Arabidopsis thaliana At1g71350, Eukaryotic translation initiation factor SUI1 family protein

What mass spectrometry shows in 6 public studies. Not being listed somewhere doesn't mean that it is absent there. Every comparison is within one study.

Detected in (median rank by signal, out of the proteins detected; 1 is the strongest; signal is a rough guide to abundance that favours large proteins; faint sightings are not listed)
  mature pollen | no. 2400 of 3700 (1 study)
  seed | no. 3900 of 7800 (1 study)
  whole plant | no. 5800 of 10000 (1 study)

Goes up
  phosphate vs phosphate-starved [Arabidopsis thaliana suspension cell cultures]: 1.6x (n=4)
  Cvi-0 vs Col-0, imbibed seeds, polysomal fraction [seeds of Arabidopsis thaliana accession Cvi-0 vs seeds of Arabidopsis thaliana accession Col-0]: 2.5x (n=3)

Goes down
  nitrogen starvation vs control with nitrogen, in atg8 nine-gene mutant [Arabidopsis thaliana plants]: quantified only in atg8 control (n=4)